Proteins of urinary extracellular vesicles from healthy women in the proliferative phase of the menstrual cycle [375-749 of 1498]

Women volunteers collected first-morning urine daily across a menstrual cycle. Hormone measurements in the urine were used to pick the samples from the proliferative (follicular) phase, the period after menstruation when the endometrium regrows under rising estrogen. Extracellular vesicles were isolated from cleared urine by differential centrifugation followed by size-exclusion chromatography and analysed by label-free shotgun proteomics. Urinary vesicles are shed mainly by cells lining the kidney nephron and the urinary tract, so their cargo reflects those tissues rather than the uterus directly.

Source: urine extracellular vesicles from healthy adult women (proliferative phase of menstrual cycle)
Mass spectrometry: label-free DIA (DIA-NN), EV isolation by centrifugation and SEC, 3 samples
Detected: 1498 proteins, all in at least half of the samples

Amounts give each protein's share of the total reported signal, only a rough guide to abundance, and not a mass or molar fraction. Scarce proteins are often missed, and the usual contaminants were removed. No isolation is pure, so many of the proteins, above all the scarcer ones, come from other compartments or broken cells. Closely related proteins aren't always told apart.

VPS9D1 [300 ppm]
CAPS [300 ppm, annotated in: cytoplasm]
VCL [300 ppm, annotated in: cell membrane and cell junction]
SERINC5 [300 ppm, annotated in: cell membrane and cytoplasm]
AKR1A1 [300 ppm, annotated in: cytoplasm and cytosol]
CAB39 [290 ppm, annotated in: cytoplasm]
ACTR2 [290 ppm, annotated in: cytoplasm and cytoskeleton]
IGHM [290 ppm, annotated in: secreted and cell membrane]
TMPRSS11B [290 ppm, annotated in: cell membrane]
PTPN13 [290 ppm, annotated in: cytoplasm and cytoskeleton]
BCR [290 ppm, annotated in: postsynaptic density and cell projection]
GSTA1 [280 ppm, annotated in: cytoplasm]
CRK [280 ppm, annotated in: cytoplasm and cell membrane]
PLEKHB2 [280 ppm, annotated in: recycling endosome membrane]
RAB25 [280 ppm, annotated in: cell membrane and cytoplasmic vesicle]
GDI2 [280 ppm, annotated in: cytoplasm and membrane]
ACSL4 [280 ppm, annotated in: mitochondrion and peroxisome]
UCHL1 [280 ppm, annotated in: cytoplasm and endoplasmic reticulum]
HLA-DRB1 [280 ppm, annotated in: cell membrane and endoplasmic reticulum]
PRKAR2A [280 ppm, annotated in: cytoplasm and cell membrane]
AHNAK [280 ppm, annotated in: nucleus]
SH3GL1 [280 ppm, annotated in: cytoplasm and early endosome membrane]
SDCBP2 [270 ppm, annotated in: cytoplasm and nucleus]
VPS37C [270 ppm, annotated in: late endosome membrane]
CPNE5 [270 ppm, annotated in: perikaryon and cell projection]
STK25 [270 ppm, annotated in: cytoplasm and Golgi]
LYZ [270 ppm, annotated in: secreted]
SLC31A1 [260 ppm, annotated in: cell membrane and early endosome membrane]
HLA-A [260 ppm, annotated in: cell membrane and endoplasmic reticulum]
UEVLD [260 ppm]
MXRA8 [260 ppm, annotated in: cell membrane and cell junction]
LIN7C [260 ppm, annotated in: cell membrane and basolateral cell membrane]
GOT1 [260 ppm, annotated in: cytoplasm]
SNF8 [260 ppm, annotated in: cytoplasm and endosome membrane]
KCNJ1 [260 ppm, annotated in: cell membrane]
ECM1 [260 ppm, annotated in: secreted and extracellular space]
NEDD4L [260 ppm, annotated in: cytoplasm and Golgi]
STAMBP [260 ppm, annotated in: nucleus and membrane]
PKP1 [250 ppm, annotated in: cell junction and desmosome]
CMPK1 [250 ppm, annotated in: nucleus and cytoplasm]
IQGAP1 [250 ppm, annotated in: cell membrane and nucleus]
SVIP [250 ppm, annotated in: membrane and smooth endoplasmic reticulum membrane]
AHSG [250 ppm, annotated in: secreted]
GGCT [250 ppm]
PCBP1 [250 ppm, annotated in: nucleus and cytoplasm]
ABI1 [250 ppm, annotated in: cytoplasm and nucleus]
MT1G [250 ppm]
SCARB2 [250 ppm, annotated in: lysosome]
CD44 [250 ppm, annotated in: cell membrane and cell projection]
PDE8A [240 ppm]
CTSH [240 ppm, annotated in: lysosome]
ADAM9 [240 ppm, annotated in: cell membrane and secreted]
ABHD14B [240 ppm, annotated in: cytoplasm and nucleus]
FABP3 [240 ppm, annotated in: cytoplasm]
PALS1 [240 ppm, annotated in: Golgi and cell membrane]
IFT57 [240 ppm, annotated in: cell projection and cilium]
TMEM256 [240 ppm, annotated in: membrane]
LMAN2 [240 ppm, annotated in: endoplasmic reticulum and Golgi]
AK1 [240 ppm, annotated in: cytoplasm]
RAP2B [240 ppm, annotated in: recycling endosome membrane]
SMPDL3B [230 ppm, annotated in: secreted and cell membrane]
SPINT2 [230 ppm, annotated in: cell membrane and cytoplasm]
S100A14 [230 ppm, annotated in: cytoplasm]
LASP1 [230 ppm, annotated in: cytoplasm and cell cortex]
SHMT1 [230 ppm, annotated in: cytoplasm]
F3 [230 ppm, annotated in: membrane and secreted]
ITGAV [230 ppm, annotated in: cell membrane and cell junction]
PLS3 [230 ppm, annotated in: cytoplasm]
ATP6V1G1 [230 ppm, annotated in: apical cell membrane]
AZGP1 [230 ppm, annotated in: secreted]
GIPC1 [230 ppm, annotated in: cytoplasm and membrane]
PTPRO [230 ppm, annotated in: membrane]
MAPK3 [230 ppm, annotated in: cytoplasm and nucleus]
CAPN2 [230 ppm, annotated in: cytoplasm and cell membrane]
NIBAN2 [230 ppm, annotated in: cytoplasm and cytosol]
NCCRP1 [230 ppm, annotated in: cytoplasm]
GSDMA [220 ppm, annotated in: cytoplasm and perinuclear region]
NRAS [220 ppm, annotated in: cell membrane and Golgi]
DEFA1/DEFA3 [220 ppm, annotated in: secreted]
ARPC3 [220 ppm, annotated in: cytoplasm and cytoskeleton]
MYH9 [220 ppm, annotated in: cytoplasm and cytoskeleton]
GRB14 [220 ppm, annotated in: cytoplasm and endosome membrane]
SLC17A5 [220 ppm, annotated in: basolateral cell membrane and cytoplasmic vesicle]
ALDH9A1 [220 ppm, annotated in: cytoplasm and cytosol]
CBR3 [220 ppm, annotated in: cytoplasm]
S100A4 [220 ppm, annotated in: secreted and nucleus]
WIPF2 [210 ppm, annotated in: cytoplasm and cytoskeleton]
NHSL3 [210 ppm]
MYH14 [210 ppm]
BPIFB1 [210 ppm, annotated in: secreted]
NCKAP1 [210 ppm, annotated in: cell membrane and cell projection]
AKR1C3 [210 ppm, annotated in: cytoplasm]
MUC6 [210 ppm, annotated in: secreted]
EIF4A1/EIF4A2 [210 ppm, annotated in: cytoplasm and perinuclear region]
GPM6B [210 ppm, annotated in: cell membrane]
PRKCD [210 ppm, annotated in: cytoplasm and perinuclear region]
MAN1A1 [210 ppm, annotated in: Golgi]
GRN [210 ppm, annotated in: secreted and lysosome]
DNAJA2 [210 ppm, annotated in: membrane]
NDRG1 [210 ppm, annotated in: cytoplasm and cytosol]
ARPC1B [200 ppm, annotated in: cytoplasm and cytoskeleton]
MYO1B [200 ppm]
TPP1 [200 ppm, annotated in: lysosome and melanosome]
EML2 [200 ppm, annotated in: cytoplasm and cytoskeleton]
USP6NL [200 ppm, annotated in: Golgi and cytoplasmic vesicle]
ATP6V0D1 [200 ppm, annotated in: membrane and lysosome]
ALPL [200 ppm, annotated in: cell membrane and extracellular vesicle membrane]
BST1 [200 ppm, annotated in: cell membrane]
ADH5 [200 ppm, annotated in: cytoplasm]
CCM2 [200 ppm, annotated in: cytoplasm]
ATP5F1A [200 ppm, annotated in: mitochondrion and cell membrane]
PTPN6 [200 ppm, annotated in: cytoplasm and nucleus]
ARSF [200 ppm, annotated in: secreted]
CHMP4A [200 ppm, annotated in: cytoplasmic vesicle membrane and late endosome membrane]
COL18A1 [200 ppm, annotated in: secreted and extracellular space]
HEBP1 [200 ppm, annotated in: cytoplasm]
ARHGDIA [190 ppm, annotated in: cytoplasm]
HINT1 [190 ppm, annotated in: cytoplasm and nucleus]
SHANK2 [190 ppm, annotated in: apical cell membrane and cytoplasm]
TOM1L2 [190 ppm]
CRIP2 [190 ppm]
DIP2C [190 ppm]
TBC1D10A [190 ppm, annotated in: cell projection and microvillus]
TOM1L1 [190 ppm, annotated in: Golgi and endosome membrane]
GNA14 [190 ppm]
ARPC5 [190 ppm, annotated in: cytoplasm and cytoskeleton]
RETN [190 ppm, annotated in: secreted]
STXBP6 [190 ppm, annotated in: cytoplasm and membrane]
HSPG2 [190 ppm, annotated in: secreted and extracellular space]
C6orf132 [190 ppm]
RAN [190 ppm, annotated in: nucleus and cytoplasm]
CD151 [180 ppm, annotated in: cell membrane]
FGL2 [180 ppm, annotated in: secreted]
ACE [180 ppm, annotated in: cell membrane and cytoplasm]
CSNK1G3 [180 ppm, annotated in: cytoplasm]
STARD10 [180 ppm, annotated in: cell projection and cilium]
MINK1 [180 ppm, annotated in: cytoplasm and postsynaptic density]
WASL [180 ppm, annotated in: cytoplasm and cytoskeleton]
KCTD12 [180 ppm, annotated in: presynaptic cell membrane and postsynaptic cell membrane]
EFR3A [180 ppm, annotated in: cell membrane and cytoplasm]
VTCN1 [180 ppm, annotated in: cell membrane]
BDH2 [180 ppm, annotated in: cytoplasm]
TAOK3 [180 ppm, annotated in: cytoplasm and cell membrane]
ATP6V1F [180 ppm, annotated in: cytoplasmic vesicle and secretory vesicle]
DNM2 [180 ppm, annotated in: cytoplasm and cytoskeleton]
VAV3 [180 ppm]
SIRPB1 [180 ppm, annotated in: cell membrane]
CSNK1A1 [180 ppm, annotated in: cytoplasm and cytoskeleton]
SLC22A2 [170 ppm, annotated in: basolateral cell membrane and basal cell membrane]
USP5 [170 ppm, annotated in: cytoplasm and stress granule]
AIDA [170 ppm]
GSTM3 [170 ppm, annotated in: cytoplasm]
ARPC1A [170 ppm, annotated in: cytoplasm and cytoskeleton]
ATP6V1B2 [170 ppm, annotated in: apical cell membrane and melanosome]
ARF3/ARF1 [170 ppm, annotated in: Golgi and cytoplasm]
COBLL1 [170 ppm]
TGFBR3 [170 ppm, annotated in: cell membrane and secreted]
LTA4H [170 ppm, annotated in: cytoplasm]
EIF6 [170 ppm, annotated in: cytoplasm and nucleus]
RHOF [170 ppm, annotated in: cell membrane and cytoplasm]
GNAZ [170 ppm, annotated in: membrane]
CHMP3 [170 ppm, annotated in: cytoplasm and cytosol]
QDPR [170 ppm]
DBI [170 ppm, annotated in: endoplasmic reticulum and Golgi]
WWP2 [170 ppm, annotated in: nucleus]
MITD1 [170 ppm, annotated in: late endosome membrane and midbody]
HSP90AA1 [170 ppm, annotated in: nucleus and cytoplasm]
ITGA3 [170 ppm, annotated in: cell membrane and cell projection]
SERPINB1 [170 ppm, annotated in: secreted and cytoplasm]
SLC5A2 [160 ppm, annotated in: apical cell membrane]
CLIC6 [160 ppm, annotated in: cytoplasm and cell membrane]
PACSIN2 [160 ppm, annotated in: cytoplasm and cytoskeleton]
PBLD [160 ppm]
FLNB [160 ppm, annotated in: cytoplasm and cell cortex]
RNH1 [160 ppm, annotated in: cytoplasm and nucleus]
MYO1E [160 ppm, annotated in: cytoplasm and cytoskeleton]
RAB21 [160 ppm, annotated in: endoplasmic reticulum and Golgi]
UBE2N/UBE2NL [160 ppm, annotated in: nucleus and cytoplasm]
DDT [160 ppm, annotated in: cytoplasm]
SNCG [160 ppm, annotated in: cytoplasm and perinuclear region]
ARL13B [160 ppm, annotated in: cell projection and cilium membrane]
ATP8B1 [160 ppm, annotated in: cell membrane and apical cell membrane]
CRIM1 [160 ppm, annotated in: secreted and cell membrane]
HP [160 ppm, annotated in: secreted]
ZFYVE19 [160 ppm, annotated in: cytoplasm and cytoskeleton]
MYOF [160 ppm, annotated in: cell membrane and nucleus]
CST3 [150 ppm, annotated in: secreted]
ENPEP [150 ppm, annotated in: cell membrane]
TKT [150 ppm]
PTPN11 [150 ppm, annotated in: cytoplasm and nucleus]
RHOB [150 ppm, annotated in: late endosome membrane and cell membrane]
CSRP1 [150 ppm, annotated in: nucleus]
LYPLA1 [150 ppm, annotated in: cytoplasm and cell membrane]
CR1 [150 ppm, annotated in: membrane]
ITGB1 [150 ppm, annotated in: cell membrane and cell projection]
ATP6V0D2 [150 ppm]
RHEB [150 ppm, annotated in: endomembrane system and lysosome]
OXSR1 [150 ppm, annotated in: cytoplasm]
CLTC [150 ppm, annotated in: cytoplasmic vesicle membrane and membrane]
DERPC [150 ppm, annotated in: nucleus]
NHERF2 [150 ppm, annotated in: endomembrane system and nucleus]
TAOK2 [150 ppm, annotated in: cytoplasmic vesicle membrane and cytoplasm]
NPHS1 [150 ppm, annotated in: cell membrane]
DNAJA1 [150 ppm, annotated in: membrane and cytoplasm]
RAB27B [150 ppm, annotated in: membrane and late endosome]
SNX9 [150 ppm, annotated in: cytoplasmic vesicle membrane and cell membrane]
RAB8B [140 ppm, annotated in: cell membrane and cytoplasmic vesicle]
CYFIP2 [140 ppm, annotated in: cytoplasm and nucleus]
HLA-DMB [140 ppm, annotated in: late endosome membrane and lysosome]
ADGRF1 [140 ppm, annotated in: cell membrane and secreted]
GLOD4 [140 ppm, annotated in: mitochondrion]
COMT [140 ppm, annotated in: cytoplasm and cell membrane]
NAPG [140 ppm, annotated in: membrane and Golgi]
TPM3 [140 ppm, annotated in: cytoplasm and cytoskeleton]
POF1B [140 ppm, annotated in: cell junction and tight junction]
INPP5A [140 ppm, annotated in: cell membrane and cell projection]
MPST [140 ppm, annotated in: cytoplasm and mitochondrion]
CLIC3 [140 ppm, annotated in: nucleus and membrane]
GNG5 [140 ppm, annotated in: cell membrane]
KLK1 [140 ppm]
SH2D4A [140 ppm, annotated in: cytoplasm]
FAM168A [140 ppm]
PPA1 [140 ppm, annotated in: cytoplasm]
RAB11FIP1 [140 ppm, annotated in: recycling endosome and cytoplasmic vesicle]
STX7 [140 ppm, annotated in: early endosome membrane]
GNB4 [140 ppm]
ARPC2 [140 ppm, annotated in: cytoplasm and cytoskeleton]
KIF5B [140 ppm, annotated in: cytoplasm and cytoskeleton]
PGAP6 [140 ppm, annotated in: cell membrane and lysosome]
SIRPA [140 ppm, annotated in: membrane]
PVALB [140 ppm]
COL6A1 [140 ppm, annotated in: secreted and extracellular space]
SMAD3 [140 ppm, annotated in: cytoplasm and nucleus]
ARPC4 [140 ppm, annotated in: cytoplasm and cytoskeleton]
GSPT1 [140 ppm]
AHCY [140 ppm, annotated in: cytoplasm and melanosome]
NAXE [140 ppm, annotated in: mitochondrion and secreted]
MUC5AC [140 ppm, annotated in: secreted]
P2RX4 [130 ppm, annotated in: cell membrane and lysosome]
CPPED1 [130 ppm, annotated in: cytoplasm]
RHOC [130 ppm, annotated in: cell membrane and cleavage furrow]
RAB29 [130 ppm, annotated in: cell membrane and cytoplasm]
NSF [130 ppm, annotated in: cytoplasm]
HPX [130 ppm, annotated in: secreted]
RPL15 [130 ppm, annotated in: cytoplasm]
CORO1B [130 ppm, annotated in: cytoplasm and cytoskeleton]
TKFC [130 ppm]
CYRIB [130 ppm, annotated in: membrane and mitochondrion]
CTDSP1 [130 ppm, annotated in: nucleus]
FASN [130 ppm, annotated in: cytoplasm and melanosome]
TAGLN2 [130 ppm]
SLC6A19 [130 ppm, annotated in: cell membrane and apical cell membrane]
STX3 [130 ppm, annotated in: apical cell membrane and nucleus]
CCNY [130 ppm, annotated in: cell membrane and nucleus]
PTGR2 [130 ppm, annotated in: cytoplasm]
PRKCE [130 ppm, annotated in: cytoplasm and cytoskeleton]
BRI3 [130 ppm, annotated in: lysosome and cytoplasm]
CMBL [130 ppm, annotated in: cytoplasm and cytosol]
SPPL2A [130 ppm, annotated in: late endosome membrane and lysosome]
CUBN [130 ppm, annotated in: apical cell membrane and cell membrane]
A2M [130 ppm, annotated in: secreted]
HLA-DMA [130 ppm, annotated in: late endosome membrane and lysosome]
F2 [130 ppm, annotated in: secreted and extracellular space]
MTPN [130 ppm, annotated in: cytoplasm and nucleus]
RPL14 [130 ppm, annotated in: cytoplasm]
APPL1 [130 ppm, annotated in: early endosome membrane and nucleus]
GGACT [130 ppm]
PTGR1 [130 ppm, annotated in: cytoplasm]
DPP7 [130 ppm, annotated in: lysosome and cytoplasmic vesicle]
LRP2 [130 ppm, annotated in: apical cell membrane and endosome lumen]
CTSL [130 ppm, annotated in: lysosome and apical cell membrane]
RIPOR1 [130 ppm, annotated in: cytoplasm and Golgi]
GGH [130 ppm, annotated in: secreted and extracellular space]
STXBP4 [130 ppm, annotated in: cytoplasm]
PSMB6 [120 ppm, annotated in: cytoplasm and nucleus]
NME2 [120 ppm, annotated in: cytoplasm and cell projection]
IGKV3-15 [120 ppm, annotated in: secreted and cell membrane]
BSG [120 ppm, annotated in: melanosome and cell membrane]
UBA1 [120 ppm, annotated in: cytoplasm and mitochondrion]
FCGBP [120 ppm, annotated in: secreted]
CAPZA2 [120 ppm]
NF2 [120 ppm, annotated in: cell projection and filopodium membrane]
PRNP [120 ppm, annotated in: cell membrane and Golgi]
PDCD6 [120 ppm, annotated in: endoplasmic reticulum and cytoplasmic vesicle]
DLGAP4 [120 ppm, annotated in: membrane]
COTL1 [120 ppm, annotated in: cytoplasm and cytoskeleton]
STIP1 [120 ppm, annotated in: cytoplasm and nucleus]
ALDH1A1 [120 ppm, annotated in: cytoplasm and cytosol]
NAPA [120 ppm, annotated in: cell membrane]
FN3K [120 ppm]
TF [120 ppm, annotated in: secreted]
ZC3HAV1 [120 ppm, annotated in: cytoplasm and nucleus]
APRT [120 ppm, annotated in: cytoplasm]
PSMA4 [120 ppm, annotated in: cytoplasm and nucleus]
TMEM30B [120 ppm, annotated in: cell membrane]
IMPA2 [120 ppm, annotated in: cytoplasm]
GMPPB [120 ppm, annotated in: cytoplasm]
DBNL [120 ppm, annotated in: cytoplasm and cytoskeleton]
YKT6 [120 ppm, annotated in: cytoplasm and cytosol]
TTYH3 [120 ppm, annotated in: cell membrane]
GLIPR2 [120 ppm, annotated in: Golgi]
ITCH [110 ppm, annotated in: cell membrane and cytoplasm]
MSRA [110 ppm, annotated in: mitochondrion and cytoplasm]
PPP2CB/PPP2CA [110 ppm, annotated in: cytoplasm and nucleus]
LYPLA2 [110 ppm, annotated in: cytoplasm]
PTGDS [110 ppm, annotated in: rough endoplasmic reticulum and nucleus]
CXADR [110 ppm, annotated in: cell membrane and basolateral cell membrane]
PCK1 [110 ppm, annotated in: cytoplasm and cytosol]
PGM1 [110 ppm, annotated in: cytoplasm]
KRT8 [110 ppm, annotated in: cytoplasm and nucleus]
C11orf54 [110 ppm, annotated in: nucleus and cytoplasm]
PELI3 [110 ppm]
ACTR3 [110 ppm, annotated in: cytoplasm and cytoskeleton]
DIP2B [110 ppm, annotated in: cell projection and dendrite]
PGLYRP1 [110 ppm, annotated in: secreted and cytoplasmic granule]
PTH1R [110 ppm, annotated in: cell membrane]
LRRC57 [110 ppm, annotated in: membrane]
BLVRB [110 ppm, annotated in: cytoplasm]
APEH [110 ppm, annotated in: cytoplasm]
IGSF8 [110 ppm, annotated in: cell membrane]
KRIT1 [110 ppm, annotated in: cytoplasm and cytoskeleton]
QSOX1 [110 ppm, annotated in: Golgi and secreted]
CFL2 [110 ppm, annotated in: nucleus and cytoplasm]
MAP4K3 [110 ppm]
GRB7 [110 ppm, annotated in: cytoplasm and cell junction]
RP2 [110 ppm, annotated in: cell membrane and cell projection]
CRYM [110 ppm, annotated in: cytoplasm]
MTHFD1 [110 ppm, annotated in: cytoplasm]
GLRX [110 ppm, annotated in: cytoplasm]
EIF4H [110 ppm, annotated in: cytoplasm and perinuclear region]
PDLIM1 [110 ppm, annotated in: cytoplasm and cytoskeleton]
PSME1 [110 ppm]
CCNYL1 [110 ppm, annotated in: cell membrane]
SUGT1 [110 ppm, annotated in: cytoplasm and nucleus]
CAPZB [110 ppm, annotated in: cytoplasm and cytoskeleton]
PRKACB [110 ppm, annotated in: cytoplasm and cell membrane]
PRKCA [110 ppm, annotated in: cytoplasm and cell membrane]
SNX17 [110 ppm, annotated in: cytoplasm and early endosome]
NME1 [110 ppm, annotated in: cytoplasm and nucleus]
ESD [110 ppm, annotated in: cytoplasm and cytoplasmic vesicle]
GPX1 [110 ppm, annotated in: cytoplasm and mitochondrion]
DAP [110 ppm]
PDZK1IP1 [100 ppm, annotated in: apical cell membrane]
VMO1 [100 ppm, annotated in: secreted]
EFNB1 [100 ppm, annotated in: cell membrane and membrane raft]
MVP [100 ppm, annotated in: cytoplasm and nucleus]
CRNN [100 ppm, annotated in: cytoplasm]
LANCL1 [100 ppm, annotated in: cytoplasm and cell membrane]
PCBD1 [100 ppm, annotated in: cytoplasm and nucleus]
PEPD [100 ppm]
CTSA [100 ppm, annotated in: lysosome]
APOE [100 ppm, annotated in: secreted and extracellular space]
RAB12 [100 ppm, annotated in: recycling endosome membrane and lysosome]
DNAJB6 [100 ppm, annotated in: cytoplasm and perinuclear region]
SYK [100 ppm, annotated in: cell membrane and cytoplasm]
AP2A2 [99 ppm, annotated in: cell membrane and membrane]
PLCB3 [99 ppm, annotated in: cytoplasm and membrane]
WDR72 [99 ppm, annotated in: cytoplasmic vesicle]
SLCO4C1 [99 ppm, annotated in: basolateral cell membrane]
HEBP2 [99 ppm, annotated in: cytoplasm and mitochondrion]
CSPP1 [99 ppm, annotated in: cytoplasm and cytoskeleton]
UBE2V1 [98 ppm, annotated in: nucleus]
CRIP1 [98 ppm]
C1RL [98 ppm, annotated in: secreted]
PRKCZ [98 ppm, annotated in: cytoplasm and endosome]
CTSC [98 ppm, annotated in: lysosome]
IL18 [98 ppm, annotated in: cytoplasm and cytosol]
ULK3 [97 ppm, annotated in: cytoplasm]
GAA [97 ppm, annotated in: lysosome]
IGKV3D-11/IGKV3-11 [97 ppm, annotated in: secreted and cell membrane]
ARHGAP27 [97 ppm, annotated in: cytoplasm and membrane]
PTGES3 [97 ppm, annotated in: cytoplasm]
RAB23 [97 ppm, annotated in: cell membrane and cytoplasm]
CD14 [95 ppm, annotated in: cell membrane and secreted]
SH3BGRL [95 ppm, annotated in: cytoplasm and cytosol]